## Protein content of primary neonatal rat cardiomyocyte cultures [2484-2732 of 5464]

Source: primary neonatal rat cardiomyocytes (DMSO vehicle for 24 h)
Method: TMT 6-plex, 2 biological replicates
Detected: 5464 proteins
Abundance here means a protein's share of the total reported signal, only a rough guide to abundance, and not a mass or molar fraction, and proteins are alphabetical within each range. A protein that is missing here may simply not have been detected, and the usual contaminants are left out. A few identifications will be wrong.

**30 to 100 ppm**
Aasdhppt, L-aminoadipate-semialdehyde dehydrogenase-phosphopantetheinyl transferase [B2RYJ4]
Abcb4, Phosphatidylcholine translocator ABCB4 [Q08201]
Abcb6, ATP-binding cassette sub-family B member 6 [O70595]
Abcc1, Multidrug resistance-associated protein 1 [Q8CG09]
Abcc4, ATP-binding cassette subfamily C member 4 [F1M3J4]
Abhd11, D3ZXK4_RAT Protein Abhd11 [D3ZXK4]
Abr, D4A6K9_RAT Active BCR-related gene (Predicted) [D4A6K9]
Adgrl2, Adhesion G protein-coupled receptor L2 [O88923]
Adrm1, Proteasomal ubiquitin receptor ADRM1 [Q9JMB5]
Agpat5, G3V965_RAT Agpat5 protein [G3V965]
Akap11, D3ZS99_RAT A-kinase anchor protein 11 [D3ZS99]
Aldh1a1, Aldehyde dehydrogenase 1A1 [P51647]
Alyref, D3ZXH7_RAT Protein Thoc4 [D3ZXH7]
Ampd2, AMP deaminase 2 [Q02356]
Angel2, F1LT13_RAT Angel homolog 2 (Drosophila) (Predicted), isoform CRA_a [F1LT13]
Anks1a, D4AC12_RAT Ankyrin repeat and SAM domain containing 1 (Predicted) [D4AC12]
Apmap, Adipocyte plasma membrane-associated protein [Q7TP48]
Aqp1, Aquaporin-1 [P29975]
Arhgap21, F1LXQ7_RAT Protein Arhgap21 [F1LXQ7]
Armc10, Armadillo repeat-containing protein 10 [B1WBW4]
Armt1, Damage-control phosphatase ARMT1 [Q6AYT5]
Arsb, Arylsulfatase B [P50430]
Ate1, D4A2N1_RAT Arginyl-tRNA--protein transferase 1 [D4A2N1]
B1WC88, UPF0729 protein C18orf32 homolog
Babam1, BRISC and BRCA1-A complex member 1 [Q5XIJ6]
Bcap29, Q5XIU4_RAT B-cell receptor-associated protein 29 [Q5XIU4]
Bcl2l13, D3ZT71_RAT BCL2-like 13 (Apoptosis facilitator) (Predicted) [D3ZT71]
Bgn, Biglycan [P47853]
C3, Complement C3 [P01026]
Cacnb2, Voltage-dependent L-type calcium channel subunit beta-2 [Q8VGC3]
Calu, Q3MID6_RAT Calumenin [Q3MID6]
Car14, A2IBE0_RAT Membrane-bound carbonic anhydrase 14 [A2IBE0]
Cc2d1b, Coiled-coil and C2 domain-containing protein 1B [Q5FVK6]
Ccdc124, D3ZUL1_RAT Protein Ccdc124 [D3ZUL1]
Ccn1, CCN family member 1 [Q9ES72]
Cd151, CD151 antigen [Q9QZA6]
Cd63, CD63 antigen [P28648]
Cdk11b, D3ZML3_RAT Cyclin-dependent kinase 11B [D3ZML3]
Cdk5, Cyclin-dependent kinase 5 [Q03114]
Chid1, Chitinase domain-containing protein 1 [A0JPQ9]
Cirbp, Cold-inducible RNA-binding protein [P60825]
Ckmt2, Creatine kinase S-type, mitochondrial [P09605]
Cnot3, D3ZUV9_RAT Protein Cnot3 [D3ZUV9]
Cnpy4, B1WC84_RAT Canopy 4 homolog (Zebrafish) [B1WC84]
Cobll1, F1M5T6_RAT Protein Cobll1 [F1M5T6]
Col5a1, Collagen alpha-1(V) chain [Q9JI03]
Col8a1, D4AC70_RAT Procollagen, type VIII, alpha 1 (Predicted) [D4AC70]
Coq3, Ubiquinone biosynthesis O-methyltransferase, mitochondrial [Q63159]
Coq6, Ubiquinone biosynthesis monooxygenase COQ6, mitochondrial [Q68FU7]
Coq7, NADPH-dependent 3-demethoxyubiquinone 3-hydroxylase, mitochondrial [Q63619]
Cox15, D4A414_RAT COX15 homolog, cytochrome c oxidase assembly protein (Yeast), isoform CRA_a [D4A414]
Cpne8, B5DEX3_RAT Copine 8 protein [B5DEX3]
Cpq, Carboxypeptidase Q [Q6IRK9]
Cpsf2, D3Z9E6_RAT Cleavage and polyadenylation specific factor 2 (Predicted) [D3Z9E6]
Creld1, Protein disulfide isomerase Creld1 [Q4V7F2]
Csk, Tyrosine-protein kinase CSK [P32577]
Cstf2, M0RAG5_RAT Protein Cstf2 [M0RAG5]
Cstf2t, M0R6B9_RAT Protein Cstf2t [M0R6B9]
Ctnnbl1, Beta-catenin-like protein 1 [Q4V8K2]
Ctsc, Dipeptidyl peptidase 1 [P80067]
Ctsz, Cathepsin Z [Q9R1T3]
Cyc1, D3ZFQ8_RAT Cytochrome c-1 (Predicted), isoform CRA_b [D3ZFQ8]
Cyp20a1, Cytochrome P450 20A1 [Q6P7D4]
Cyp51a1, Lanosterol 14-alpha demethylase [Q64654]
D3ZBT5, ##D3ZBT5_RAT ##Protein Soga2
Daam1, D4ABM3_RAT Dishevelled associated activator of morphogenesis 1 (Predicted) [D4ABM3]
Dcakd, Dephospho-CoA kinase domain-containing protein [Q6AY55]
Ddah2, Putative hydrolase DDAH2 [Q6MG60]
Dennd4c, F1LTD7_RAT Protein Dennd4c [F1LTD7]
Denr, D3ZU54_RAT Protein Denr [D3ZU54]
Dhrs1, Q6AXY8_RAT Dehydrogenase/reductase (SDR family) member 1 [Q6AXY8]
Diablo, Q5RK17_RAT Diablo homolog (Drosophila) [Q5RK17]
Dnajb12, Q5FVC4_RAT DnaJ (Hsp40) homolog, subfamily B, member 12 [Q5FVC4]
Dnajc1, F1LVX1_RAT Protein Dnajc1 [F1LVX1]
Dnmt1, DNA (cytosine-5)-methyltransferase 1 [Q9Z330]
Dpp9, M0R781_RAT Protein Dpp9 [M0R781]
Drg2, D3ZDC1_RAT Protein Drg2 [D3ZDC1]
Dyrk1a, Dual specificity tyrosine-phosphorylation-regulated kinase 1A [Q63470]
Edf1, Endothelial differentiation-related factor 1 [P69736]
Eif1a, Eukaryotic translation initiation factor 1A [Q6VV72]
Eif2b2, Translation initiation factor eIF2B subunit beta [Q62818]
Endog, Q3V5X8_RAT Endonuclease G [Q3V5X8]
Enpp1, Ectonucleotide pyrophosphatase/phosphodiesterase family member 1 [Q924C3]
Enpp4, F1LTZ5_RAT Ectonucleotide pyrophosphatase/phosphodiesterase 4 (Predicted), isoform CRA_a [F1LTZ5]
Enpp5, Ectonucleotide pyrophosphatase/phosphodiesterase family member 5 [P84039]
Epn1, Epsin-1 [O88339]
Erc2, ERC protein 2 [Q8K3M6]
Eri3, M0R8C5_RAT Protein Eri3 [M0R8C5]
Exoc2, Exocyst complex component 2 [O54921]
Exoc7, Exocyst complex component 7 [O54922]
F1LZD9, F1LZD9_RAT Uncharacterized protein
Faf2, FAS-associated factor 2 [Q5BK32]
Fip1l1, Pre-mRNA 3'-end-processing factor FIP1 [Q5U317]
Fkbp2, D3ZZR9_RAT Peptidyl-prolyl cis-trans isomerase [D3ZZR9]
Fry, E9PTY6_RAT Protein Fry [E9PTY6]
Fundc2, D3ZAQ0_RAT Protein Fundc2 [D3ZAQ0]
Gabarap, Gamma-aminobutyric acid receptor-associated protein [P60517]
Gmds, Q3MHS7_RAT GDP-mannose 4, 6-dehydratase [Q3MHS7]
Gmpr2, Q5FVP6_RAT Guanosine monophosphate reductase 2 [Q5FVP6]
Gnai3, Guanine nucleotide-binding protein G(i) subunit alpha-3 [P08753]
Gnb2, Guanine nucleotide-binding protein G(I)/G(S)/G(T) subunit beta-2 [P54313]
H2afx, D3ZXP3_RAT Histone H2A [D3ZXP3]
Hbb, Hemoglobin subunit beta-1 [P02091]
Hmgn3, M0R5I3_RAT High mobility group nucleosomal binding domain 3, isoform CRA_a [M0R5I3]
Ifit3, Q6AYE7_RAT Interferon-induced protein with tetratricopeptide repeats 3 [Q6AYE7]
Inpp1, Q5RJK6_RAT Inositol polyphosphate-1-phosphatase [Q5RJK6]
Isca2, D4A4L5_RAT Protein RGD1563216 [D4A4L5]
Jak1, G3V9W2_RAT Tyrosine-protein kinase [G3V9W2]
Kif1c, F1M9C8_RAT Kinesin-like protein KIF1C [F1M9C8]
Kpna6, F1LT58_RAT Importin subunit alpha [F1LT58]
Lamp2, Lysosome-associated membrane glycoprotein 2 [P17046]
Limd1, LIM domain-containing protein 1 [B5DEH0]
Lims2, Q5PQM7_RAT LIM and senescent cell antigen like domains 2 [Q5PQM7]
Lmod1, D3ZZN5_RAT Protein Lmod1 [D3ZZN5]
LOC100361060, D3ZZ95_RAT 60S ribosomal protein L36 [D3ZZ95]
LOC679894, F1LZ00_RAT Protein LOC679894 [F1LZ00]
LOC685067, D3ZV82_RAT Protein LOC685067 [D3ZV82]
LOC686295, M0R565_RAT Protein LOC686295 [M0R565]
Lrrc16a, F1M0N7_RAT Protein Lrrc16a [F1M0N7]
Lxn, Latexin [Q64361]
Lyn, Tyrosine-protein kinase Lyn [Q07014]
Magi3, Membrane-associated guanylate kinase, WW and PDZ domain-containing protein 3 [Q9JK71]
Map2k2, Dual specificity mitogen-activated protein kinase kinase 2 [P36506]
Map4k5, D3ZHL6_RAT Mitogen-activated protein kinase kinase kinase kinase [D3ZHL6]
Mapk14, G3V617_RAT Mitogen activated protein kinase 14, isoform CRA_a [G3V617]
Mcm4, G3V681_RAT Protein Mcm4 [G3V681]
Mcm5, E9PTS4_RAT Minichromosome maintenance deficient 5, cell division cycle 46 (S. cerevisiae) (Predicted) [E9PTS4]
Mcu, M0RDI5_RAT Protein Mcu [M0RDI5]
Mettl9, D3ZZ04_RAT Protein Mettl9 [D3ZZ04]
Mgat1, Alpha-1,3-mannosyl-glycoprotein 2-beta-N-acetylglucosaminyltransferase [Q09325]
Micu1, Calcium uptake protein 1, mitochondrial [Q6P6Q9]
Mif, Macrophage migration inhibitory factor [P30904]
Mkrn2, Q5XI23_RAT Makorin, ring finger protein, 2 [Q5XI23]
Mlf1, D3ZCQ9_RAT Myeloid leukemia factor 1 (Predicted), isoform CRA_a [D3ZCQ9]
Mrpl16, Large ribosomal subunit protein uL16m [Q5M818]
Mrpl2, Large ribosomal subunit protein uL2m [Q498T4]
Mrpl41, Large ribosomal subunit protein mL41 [Q5BJX1]
Mrpl45, D4A104_RAT Mitochondrial ribosomal protein L45 (Predicted) [D4A104]
Mrps18b, F6Q5K7_RAT Mitochondrial ribosomal protein S18B, isoform CRA_a [F6Q5K7]
Mrps27, D4A3E8_RAT Mitochondrial ribosomal protein S27 (Predicted), isoform CRA_b [D4A3E8]
Mrps36, M0R776_RAT Protein Mrps36 [M0R776]
Msi2, F1M0Z9_RAT Protein Msi2 [F1M0Z9]
Mylk, D3ZFU9_RAT Protein Mylk [D3ZFU9]
Ncbp1, Nuclear cap-binding protein subunit 1 [Q56A27]
Nhlrc3, D4A2F6_RAT Protein Nhlrc3 [D4A2F6]
Nr3c1, Glucocorticoid receptor [P06536]
Nt5c3a, B2GUX5_RAT 5'-nucleotidase, cytosolic III [B2GUX5]
Nt5dc3, D3ZAI6_RAT Protein Nt5dc3 [D3ZAI6]
Nub1, F7ES73_RAT Protein Nub1 [F7ES73]
Nup133, D3Z8B2_RAT Protein Nup133 [D3Z8B2]
Osbpl1a, Oxysterol-binding protein-related protein 1 [Q8K4M9]
Pacs1, Phosphofurin acidic cluster sorting protein 1 [O88588]
Paip1, D3ZZF8_RAT Polyadenylate binding protein-interacting protein 1 (Predicted) [D3ZZF8]
Pak4, B5DF62_RAT Protein Pak4 [B5DF62]
Pars2, Probable proline--tRNA ligase, mitochondrial [Q5M7W7]
Patl1, Protein PAT1 homolog 1 [B5DF93]
Pcdh7, Q68HB6_RAT Protein Pcdh7 [Q68HB6]
Pde2a, cGMP-dependent 3',5'-cyclic phosphodiesterase [Q01062]
Pdf, F1LVY9_RAT Protein Pdf [F1LVY9]
Pdia5, Protein disulfide-isomerase A5 [Q5I0H9]
Pex14, Peroxisomal membrane protein PEX14 [Q642G4]
Pfn2, Profilin-2 [Q9EPC6]
Phf5a, PHD finger-like domain-containing protein 5A [P83871]
Pip4k2a, Phosphatidylinositol 5-phosphate 4-kinase type-2 alpha [Q9R0I8]
Plcd3, D4A978_RAT Protein Plcd3 [D4A978]
Poglut3, Protein O-glucosyltransferase 3 [Q566E5]
Popdc2, Q6P722_RAT Popeye domain containing 2 [Q6P722]
Postn, D3ZAF5_RAT Periostin, osteoblast specific factor (Predicted), isoform CRA_a [D3ZAF5]
Ppih, D4A5R0_RAT Peptidyl-prolyl cis-trans isomerase [D4A5R0]
Ppil3, Peptidyl-prolyl cis-trans isomerase-like 3 [Q812D3]
Ppox, D3ZVN7_RAT Orexin [D3ZVN7]
Ppp1r9b, Neurabin-2 [O35274]
Preb, Guanine nucleotide-exchange factor SEC12 [Q9WTV0]
Prkaa1, 5'-AMP-activated protein kinase catalytic subunit alpha-1 [P54645]
Prkg1, D3ZPY1_RAT Protein Prkg1 [D3ZPY1]
Psmf1, Proteasome inhibitor PI31 subunit [Q5XIU5]
Ptrh2, Q5XI86_RAT Peptidyl-tRNA hydrolase 2 [Q5XI86]
Pycr3, Pyrroline-5-carboxylate reductase 3 [Q5PQJ6]
Ralgapa2, Ral GTPase-activating protein subunit alpha-2 [P86411]
Rbm15, M0R3Z8_RAT Protein Rbm15 [M0R3Z8]
Rcc1, B1H227_RAT LOC682908 protein [B1H227]
Rhog, Q32PX6_RAT Protein Rhog [Q32PX6]
Rilpl1, RILP-like protein 1 [D3ZUQ0]
Ripk2, G3V783_RAT Protein Ripk2 [G3V783]
Rnaset2, D3ZCH6_RAT Protein Rnaset2 [D3ZCH6]
Rnf20, D3ZYQ9_RAT Protein Rnf20 [D3ZYQ9]
Rnmt, mRNA cap guanine-N(7) methyltransferase [Q5U2U7]
Ror2, D3ZNY8_RAT Tyrosine-protein kinase transmembrane receptor [D3ZNY8]
Rpap3, RNA polymerase II-associated protein 3 [Q68FQ7]
Rragc, Q0D2L6_RAT Protein Rragc [Q0D2L6]
Rrs1, Ribosome biogenesis regulatory protein homolog [A1A5P2]
Rwdd1, RWD domain-containing protein 1 [Q99ND9]
Sdf2l1, D4A9Y0_RAT Protein Sdf2l1 [D4A9Y0]
Sec23b, D3ZCT7_RAT Protein Sec23b [D3ZCT7]
Sec24b, D3ZW15_RAT Protein Sec24b [D3ZW15]
Sec61a1, Protein transport protein Sec61 subunit alpha isoform 1 [P61621]
Sel1l, G3V9D3_RAT Protein sel-1 homolog 1 [G3V9D3]
Selenbp1, Methanethiol oxidase [Q8VIF7]
Serf2, D4A1K5_RAT Protein Serf2 [D4A1K5]
Set, Protein SET [Q63945]
Sf3b5, D4A5T1_RAT Protein Sf3b5 [D4A5T1]
Sfxn3, Sideroflexin-3 [Q9JHY2]
Sh3bgrl3, SH3 domain-binding glutamic acid-rich-like protein 3 [B2RZ27]
Slc27a1, Q6GMM8_RAT Long-chain fatty acid transport protein 1 [Q6GMM8]
Slc30a9, D3ZWW5_RAT Protein Slc30a9 [D3ZWW5]
Smtn, D4ABA5_RAT Protein Smtn [D4ABA5]
Snap23, Synaptosomal-associated protein 23 [O70377]
Snap29, Q9JI56_RAT Synaptosomal-associated protein [Q9JI56]
Sncg, Gamma-synuclein [Q63544]
Snrpb2, B5DEQ4_RAT Protein Snrpb2 [B5DEQ4]
Snrpd2, B5DES0_RAT Protein Snrpd2 [B5DES0]
Specc1l, Cytospin-A [Q2KN99]
Srp19, B2RZ66_RAT Protein Srp19 [B2RZ66]
Stam2, Signal transducing adapter molecule 2 [Q5XHY7]
Stim1, Stromal interaction molecule 1 [P84903]
Strip1, G3V8E2_RAT Protein Fam40a [G3V8E2]
Stx5, Syntaxin-5 [Q08851]
Stxbp3, Q99PV2_RAT Protein Stxbp3 [Q99PV2]
Sumf2, D3ZTR4_RAT Protein Sumf2 [D3ZTR4]
Sumo2, Small ubiquitin-related modifier 2 [P61959]
Tacc1, D4A927_RAT Protein Tacc1 [D4A927]
Tars2, Threonine--tRNA ligase, mitochondrial [Q68FW7]
Tbc1d15, F7EZ89_RAT Protein Tbc1d15 [F7EZ89]
Tbc1d23, D4AAH9_RAT Protein Tbc1d23 [D4AAH9]
Tbcd, F1M1D5_RAT Protein Tbcd [F1M1D5]
Thnsl1, E9PTK4_RAT Protein Thnsl1 [E9PTK4]
Tomm20, Mitochondrial import receptor subunit TOM20 homolog [Q62760]
Tprg1l, Tumor protein p63-regulated gene 1-like protein [A8WCF8]
Trim54, Tripartite motif-containing protein 54 [Q5XIH6]
Triobp, D3ZHT2_RAT Protein Triobp [D3ZHT2]
Trove2, D3ZRN5_RAT Protein Trove2 [D3ZRN5]
Tsr1, D3ZEM8_RAT Protein Tsr1 [D3ZEM8]
Ttll12, D4A1Q9_RAT Protein Ttll12 [D4A1Q9]
Txnrd2, Thioredoxin reductase 2, mitochondrial [Q9Z0J5]
Uaca, D3ZGS5_RAT Protein Uaca [D3ZGS5]
Ube2g1, Ubiquitin-conjugating enzyme E2 G1 [P62255]
Ube2z, Ubiquitin-conjugating enzyme E2 Z [Q3B7D1]
Ube4b, F1M8V2_RAT Protein Ube4b [F1M8V2]
Ubxn1, UBX domain-containing protein 1 [Q499N6]
Ufsp2, Ufm1-specific protease 2 [Q5XIB4]
Unc119, Protein unc-119 homolog A [Q62885]
Vac14, Protein VAC14 homolog [Q80W92]
Vdac1, F1M2D3_RAT Uncharacterized protein [F1M2D3]
Vps16, Q642A9_RAT Protein Vps16 [Q642A9]
Vps18, B5DFJ4_RAT Protein Vps18 [B5DFJ4]
Wdfy3, D4A7D8_RAT Protein Wdfy3 [D4A7D8]
Wdr37, D3ZQ02_RAT Protein Wdr37 [D3ZQ02]
Xpo5, D3ZQE8_RAT Protein Xpo5 [D3ZQE8]
Zadh2, D4A264_RAT Protein Zadh2 [D4A264]